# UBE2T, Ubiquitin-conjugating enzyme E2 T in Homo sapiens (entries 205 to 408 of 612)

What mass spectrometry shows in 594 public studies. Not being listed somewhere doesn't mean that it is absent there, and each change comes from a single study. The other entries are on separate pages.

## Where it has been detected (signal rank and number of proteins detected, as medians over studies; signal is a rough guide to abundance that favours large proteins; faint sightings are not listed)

LP-1 cells | #3300 of 8100 (1 study)
ChiPS4 cells | #2300 of 3900 (1 study)
NLF cells | #2200 of 3600 (1 study)
MV4-11 cells | #2900 of 6000 (5 studies, 1800 to 3900)
iPSC-derived neurons | #3000 of 6300 (2 studies, 2900 to 3100)
C-28/I2 cells | #2300 of 3800 (1 study)
SET-2 cells | #2900 of 5900 (1 study)
NCI-H292 cells | #2900 of 6000 (1 study)
Ramos cells | #2600 of 4500 (3 studies, 2500 to 3300)
MCF10A cells | #3300 of 7300 (4 studies, 2300 to 4400)
cultured cancer cells | #3500 of 8300 (1 study)
SCC13 cells | #2500 of 4400 (1 study)
SeAx cells | #2300 of 3500 (1 study)
Capan-2 cells | #2300 of 3700 (2 studies, 1600 to 3100)
glioma stem cells | #3600 of 8500 (2 studies, 3200 to 3900)
KURAMOCHI cells | #2800 of 5100 (1 study)
Caki-2 cells | #2200 of 3300 (1 study)
induced pluripotent stem cells | #3400 of 7800 (12 studies, middle half 2700 to 4100)
HepG2 cells | #3500 of 8200 (7 studies, 2100 to 5200)
iPSC-derived midbrain progenitor cells | #3200 of 6700 (1 study)
RKO cells | #3000 of 6100 (6 studies, 1600 to 3800)
ML-2 cells | #3000 of 5800 (1 study)
OMM2.5 cells | #2300 of 3400 (1 study)
RPTEC/TERT1 cells | #2500 of 4000 (1 study)
H441 cells | #3400 of 7700 (2 studies, 3100 to 3800)
U1 cells (Homo sapiens with Human immunodeficiency virus 1) | #3100 of 6400 (1 study)
induced neurons | #2200 of 3300 (3 studies, 1300 to 4900)
OVCAR-8 cells | #3100 of 6300 (2 studies, 2400 to 3900)
imBMEP-A cells | #2300 of 3500 (1 study)
SW1463 cells | #3700 of 8600 (1 study)
bladder cancer cell lines | #2800 of 4900 (1 study)
Hs 578T cells | #2900 of 5500 (1 study)
cultured breast cell line | #3300 of 6900 (1 study)
OCI-AML5 cells | #3100 of 5900 (1 study)
BJ-5ta cells | #3200 of 6400 (1 study)
MCF7 and T47D cells | #3500 of 7400 (1 study)
activated CD4+ T cells | #2400 of 3400 (1 study)
Caco-2 cells (Homo sapiens with Severe acute respiratory syndrome coronavirus 2) | #2800 of 4900 (3 studies, 2100 to 3600)
pancreatic duct-like organoids | #2500 of 3900 (1 study)
OCI-AML3 cells | #2900 of 5100 (2 studies, 2200 to 3500)
Mono-Mac-6 cells | #3100 of 6000 (1 study)
PeTa cells | #2500 of 3700 (1 study)
HFFF2 cells (Homo sapiens with Human betaherpesvirus 5) | #3300 of 6800 (1 study)
Caco-2 cells | #2700 of 4500 (3 studies, 2100 to 3500)
SD-1 cells | #3100 of 5700 (1 study)
U251 cells | #3300 of 6600 (2 studies, 3300 to 3400)
OV231 cells | #3500 of 7200 (1 study)
THP-1 cells | #3200 of 6100 (8 studies, middle half 2900 to 3700)
MM6 cells | #3200 of 5900 (1 study)
WM239A cells | #3500 of 7200 (1 study)
HEL92.1.7 cells | #3200 of 5800 (1 study)
BT-20 cells | #3300 of 6000 (2 studies, 1700 to 4800)
tumor pericytes | #3200 of 5600 (1 study)
NCI-H1568 cells | #3600 of 7200 (1 study)
patient-derived glioblastoma cells | #2700 of 4100 (1 study)
Huh7 cells (Homo sapiens with MERS coronavirus) | #3500 of 6900 (1 study)
CaOV3 cells | #3000 of 5000 (1 study)
WaGa cells (Homo sapiens with Merkel cell polyomavirus) | #2800 of 4200 (1 study)
Ishikawa cells | #3500 of 6800 (1 study)
dermal microvascular endothelial cells | #3500 of 6700 (2 studies, 3100 to 3900)
EOL-1 cells | #3300 of 5900 (1 study)
ME-1 cells | #3300 of 5800 (1 study)
VCaP cells | #3400 of 6300 (2 studies, 1900 to 4900)
LS180 cells | #4500 of 11000 (1 study)
U-87 MG cells | #3900 of 7900 (2 studies, 3500 to 4300)
colon organoids | #3800 of 7500 (1 study)
Jurkat cells | #3700 of 7000 (10 studies, middle half 2500 to 4200)
A549 cells (Homo sapiens with Human adenovirus C serotype 5) | #3300 of 5600 (1 study)
soleus muscle | #3400 of 5800 (1 study)
osteosarcoma cells | #3800 of 7100 (1 study)
GSC456 glioblastoma stem cells | #3800 of 7000 (1 study)
SK-OV-3 cells | #3100 of 4900 (1 study)
Burkitt lymphoma tumor | #3100 of 4900 (1 study)
KM12 cells | #3700 of 6700 (1 study)
KBM-7 cells | #3900 of 7500 (1 study)
HPNE cells | #3200 of 4900 (1 study)
SCaBER cells | #3300 of 5400 (1 study)
aortic endothelial cells | #4300 of 8600 (1 study)
CD4+ T cells | #4000 of 7700 (2 studies, 3400 to 4600)
skull | #3300 of 5100 (1 study)
HMC3 cells | #4100 of 8100 (2 studies, 3400 to 4800)
H460 cells | #3700 of 6500 (1 study)
brain endothelial cells | #4200 of 8500 (1 study)
PL-21 cells | #3500 of 5700 (1 study)
double-positive cells | #3500 of 5800 (1 study)
JeKo-1 cells | #3500 of 5500 (1 study)
BT-549 cells | #3900 of 7000 (3 studies, 3300 to 4800)
GP2d cells | #3700 of 6200 (1 study)
iPSC-derived cardiomyocytes | #5000 of 11000 (1 study)
pelvis | #3500 of 5400 (1 study)
HFF-1 cells | #3900 of 6500 (2 studies, 2100 to 5700)
prostate cancer organoids | #4100 of 7100 (1 study)
lentoid bodies | #4600 of 8700 (1 study)
MIA PaCa-2 cells | #3600 of 5200 (3 studies, 3500 to 4900)
Calu-3 cells (Homo sapiens with Severe acute respiratory syndrome coronavirus 2) | #4300 of 7500 (2 studies, 3600 to 5000)
gastric cancer cell lines | #4300 of 7500 (1 study)
TEX cells | #4100 of 6800 (1 study)
leukemic stem/progenitor cells | #4400 of 7800 (1 study)
Calu-3 cells | #4300 of 7400 (2 studies, 3600 to 5000)
A549-hACE2 cells (Homo sapiens with Severe acute respiratory syndrome coronavirus 2) | #4100 of 6700 (1 study)
giant cell tumor of bone cells | #4200 of 7000 (1 study)
embryonic stem cells | #4500 of 8100 (4 studies, 1800 to 5400)
neurons | #3800 of 5800 (1 study)
A549-hACE2 cells | #4100 of 6700 (1 study)
fibroblasts | #4300 of 7300 (3 studies, 3500 to 4900)
umbilical vein endothelial cells | #4200 of 6700 (1 study)
CD8+ CAR-T cells | #4100 of 6400 (1 study)
PEO1 cells | #4100 of 6300 (1 study)
MEG-01 cells | #4400 of 7400 (1 study)
SKOV3-IP1 cells | #4200 of 6300 (1 study)
EGI-1 cells | #4000 of 5800 (1 study)
medulloblastoma | #4700 of 7700 (2 studies, 3900 to 5500)
D283 Med cells | #5300 of 9600 (1 study)
embryoid bodies | #4600 of 7200 (1 study)
fibroblasts (Homo sapiens with human cytomegalovirus) | #4400 of 6600 (1 study)
HUVEC | #5300 of 8900 (2 studies, 4900 to 5700)
1BR3-hTERT cells | #4800 of 7400 (1 study)
JJN-3 cells | #5200 of 8400 (1 study)
A549 cells (Homo sapiens with Influenza A virus) | #5300 of 8600 (3 studies, 2900 to 5500)
iPSC-derived cardiac cells | #4700 of 6800 (1 study)
jejunal enteroids | #4700 of 6700 (1 study)
kidney endothelial cells | #5300 of 8500 (1 study)
NCI-H929 cells | #5300 of 8500 (1 study)
SU.86.86 cells | #5200 of 7900 (1 study)
KYSE-270 cells | #5300 of 8300 (1 study)
fibroblasts (Homo sapiens with Murine respirovirus) | #5000 of 7300 (1 study)
mobilized peripheral blood CD34+ cells | #5500 of 8300 (1 study)
lung endothelial cells | #5600 of 8500 (1 study)
foreskin fibroblasts | #5800 of 9000 (1 study)
medulloblastoma tumor | #5600 of 8300 (1 study)
colorectal tumor | #6300 of 10000 (1 study)

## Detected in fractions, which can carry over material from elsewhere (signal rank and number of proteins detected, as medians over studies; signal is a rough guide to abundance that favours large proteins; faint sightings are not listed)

HEK293T cells, REEP5-positive ER membrane vesicles | #890 of 3700 (1 study)
LS1034 cells, culture medium | #1200 of 5700 (1 study)
HEK293T cells, microsomes | #1500 of 6400 (1 study)
IMR-90 cells, soluble fraction | #1600 of 7100 (1 study)

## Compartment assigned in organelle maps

cytosol (UniProt gives nucleus) | U2OS cells, NCI-H2009 cells, CFBE41o- cells

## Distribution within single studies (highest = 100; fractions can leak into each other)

haematopoietic and lymphoid cancer cell lines 100, autonomic ganglia cancer cell lines 70, prostate cancer cell lines 53, skin cancer cell lines 50, down to pleura cancer cell lines 17
RKO cells 100, HT-29 cells 68, induced pluripotent stem cells 56
embryonic stem cells 100, foreskin fibroblasts 59, embryoid bodies 56
OCI-AML2 cells 100, RS4;11 cells 92, SKM-1 cells 86, PLB-985 cells 78, down to MOLM-13 cells 20
SH-4 cells 100, SK-MEL-3 cells 54, SK-MEL-1 cells 43, G-361 cells 19, down to A375 cells 12
TT cells 100, COR-L24 cells 91, SU.86.86 cells 20, KYSE-270 cells 19
HEK293T cells 100, SK-N-AS cells 55, CAL-33 cells 50, Jurkat cells 25
PH5CH hepatocytes 100, HLF cells 89, HLE cells 76, Huh7 cells 61, down to HepG2 cells 17
SK-MEL-147 cells 100, LPS141 cells 34, SK-MEL-2 cells 29, NCI-H2030 cells 27, down to Jurkat cells 3
AsPC-1 cells 100, HPAC cells 19, PANC-1 cells 14, SW1990 cells 13, down to MIA PaCa-2 cells 6
PH5CM-LTb1 cells 100, PH5CH cells 95, PH5CH-LTm cells 90, HLF cells 84, down to HepG2 cells 16
ES-2 cells 100, IGROV1 cells 78, JHOC-5 cells 76, A2780 cells 74, down to SK-OV-3 cells 23
fractions of neural stem cells: cytosol 100, whole 79, nucleus 34
fractions of HEK293T cells: SEC61b-positive ER membrane vesicles 100, microsomes 20, whole 10

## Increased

human 22Rv1 prostate cancer cells vs human RWPE-1 benign prostate epithelial cells; 22Rv1 prostate cancer cells vs benign RWPE-1 cells, both in MEM: 3.5-fold (n=3)
human oocytes and preimplantation embryos from clinically discarded material; 2-cell embryo vs germinal vesicle oocyte: 4.3-fold (n=2)
BRAF-inhibitor-resistant human A375R melanoma cells selected with PLX4032 vs human A375 melanoma cells; BRAF-inhibitor-resistant A375R vs parental A375, both DMSO-treated: 1.7-fold (n=4)
FACS-purified hCD45+ hCD33+ leukemic blasts from acute myeloid leukemia; second-passage xenograft vs primary sample: quantified only in Xenograft P2 (n=5)
primary B cells isolated from human peripheral blood and cultured; EBV infection (4 days) vs uninfected: 3.6-fold (n=3)
primary B cells isolated from human peripheral blood and cultured; EBV infection (7 days) vs uninfected: 3.3-fold (n=3)
primary B cells isolated from human peripheral blood and cultured; EBV infection (14 days) vs uninfected: 3.2-fold (n=3)
human HCT116 colorectal cancer cells; BRG1 knockout after 8 months vs early time point: 1.3-fold (n=2)
crude chromatin fraction of human HEK293 cells; heat shock vs control: 6.3-fold (n=3)
crude chromatin fraction of human HEK293 cells; heat shock followed by recovery vs control: 4.7-fold (n=3)
human HEK293T cells; MG132 vs DMSO in complete medium: 1.7-fold (n=4)
human HEK293T cells; MG132 vs DMSO in cysteine-free medium: 2.1-fold (n=4)
human HFF-1 foreskin fibroblasts; HCMV infection (72 h) vs mock, in wild-type cells: quantified only in WT HCMV 72h (n=4)
human HT-1080 cells; NCGC-6782 (1 µM, 24 h) vs DMSO: 1.8-fold (n=4)
human hTERT-RPE-1 cells synchronised with palbociclib; 6 h (S phase) vs 0 h after release from palbociclib arrest: 1.9-fold (n=2)
human hTERT-RPE-1 cells synchronised with palbociclib; 10 h (G2) vs 0 h after release from palbociclib arrest: 2.7-fold (n=2)
human hTERT-RPE-1 cells synchronised with palbociclib; 15 h (M/early G1) vs 0 h after release from palbociclib arrest: 3.2-fold (n=2)
human induced pluripotent stem cells 201B7 vs human dermal fibroblasts HDF1388 in culture; iPSC 201B7 vs parental dermal fibroblasts: 3.2-fold (n=3)
human NGN3-inducible iPSC-derived neurons (NGN3m line) differentiated in culture; day 1 vs day 0 of doxycycline-induced NGN3 differentiation: 1.8-fold (n=3)
human NGN3-inducible iPSC-derived neurons (NGN3m line) differentiated in culture; day 3 vs day 0 of doxycycline-induced NGN3 differentiation: 1.8-fold (n=3)
human Jurkat T cells; activation for 6 h vs unstimulated: 1.7-fold (n=3)
human K029A melanoma cells; chronic BRAF-inhibitor resistant vs parental, both DMSO-treated: 1.3-fold (n=3)
human K029A melanoma cells; pitavastatin plus GGPP vs pitavastatin alone, in BRAF-inhibitor resistant cells: 1.8-fold (n=3)
human KGN granulosa tumor cells; PUM2 siRNA vs non-targeting siRNA: 2.3-fold (n=3)
early-stage non-small cell lung cancer tumours; large cell carcinoma vs adenocarcinoma: 1.4-fold (n=22)
early-stage non-small cell lung cancer tumours; large cell neuroendocrine carcinoma vs adenocarcinoma: 2.2-fold (n=10)
IL-2 expanded human MAIT cells isolated from blood and cultured; stimulation (anti-CD3/CD28, IL-12, IL-18, 18 h) vs IL-2 only: 2.7-fold (n=4)
human MDA-MB-231 breast cancer cells vs human MCF-10A breast epithelial cells; MDA-MB-231 triple-negative breast cancer cells vs non-tumorigenic MCF-10A cells: 6.9-fold (n=9)
human pancreatic ductal adenocarcinoma cells; sotorasib plus JWJ-01-306 vs sotorasib alone (5 days): 1.7-fold (n=3)
laser-microdissected cells from formalin-fixed prostate tissue of a patient with signet ring cell carcinoma; signet ring carcinoma cells vs non-cancerous epithelial cells: quantified only in signet ring cells (n=3)
human PSN1 pancreatic cancer cells; JNJ-64619178 plus indisulam (96 h) vs DMSO: 2-fold (n=8)
human RD embryonal rhabdomyosarcoma cells; STAU1 knockdown vs control: 1.5-fold (n=3)
human SK-BR-3 breast cancer cells; lapatinib plus human serum vs lapatinib alone: 1.5-fold (n=2)
human SK-N-BE2 neuroblastoma cells; VZV infection (22 h) vs uninfected: 1.5-fold (n=4)
human SK-N-BE2 neuroblastoma cells; VZV infection (30 h) vs uninfected: 1.8-fold (n=4)
human SK-N-BE2 neuroblastoma cells expressing Cas9; MPP8 knockout vs non-targeting control: 1.6-fold (n=3)
culture supernatant of human THP-1 cells; TNF plus cycloheximide (4 h) vs before treatment: 1.9-fold (n=4)
human U251 glioblastoma cells under continuous temozolomide treatment; temozolomide for 21 days vs untreated: 1.8-fold (n=5)
human U-2 OS osteosarcoma cells; CPSF6 knockdown vs non-silencing control, both at 32 °C: 2-fold (n=4)
human U-2 OS osteosarcoma cells; 32 °C vs 37 °C in CPSF6 knockdown cells: 2.8-fold (n=4)

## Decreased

human 1BR3-hTERT immortalized fibroblasts; 6 Gy irradiation (48 h) vs untreated, in PBRM1 knockout cells: 5-fold (n=2)
human 22Rv1 prostate cancer cells; PeS-9 (4 µM, 48 h) vs DMSO vehicle: 1.6-fold (n=3)
human A375 melanoma cells; vemurafenib (24 h) vs untreated: 4.5-fold (n=3)
human A375 melanoma cells; riboflavin-deficient vs 1 µM riboflavin medium, 144 h: 2.8-fold (n=5)
human A375 melanoma cells; CR-1-31-B (10 nM, 36 h) vs DMSO: 2.1-fold (n=4)
BRAF-inhibitor-resistant human A375R melanoma cells selected with PLX4032; CR-1-31-B (10 nM, 36 h) vs DMSO: 2.6-fold (n=4)
human A431 epidermoid carcinoma cells; gefitinib (48 h) vs untreated, both with control siRNA: 2-fold (n=3)
human A431 epidermoid carcinoma cells; gefitinib (48 h) vs untreated, both with BCL6 siRNA: 1.4-fold (n=3)
human A549 lung adenocarcinoma cells pre-treated with interferon alpha; RTCB knockout vs non-targeting control, both pre-treated with interferon alpha: 3-fold (n=4)
human A549 lung adenocarcinoma cells; bleomycin (60 ug/mL, 72 h) vs DMSO control: 2-fold (n=5)
human A549 lung epithelial cells; A. baumannii outer membrane vesicles (100 μg/ml, 3 h) vs PBS: 1.7-fold (n=5)
human A549 lung adenocarcinoma cells; dexamethasone (1 µM, 48 h) vs untreated: 2.9-fold (n=4)
human A549 lung carcinoma cells; cisplatin vs dimethylformamide vehicle: 2.4-fold (n=5)
human A549-ACE2 cells; SARS-CoV-2 infection (24 h) vs mock: 1.7-fold (n=4)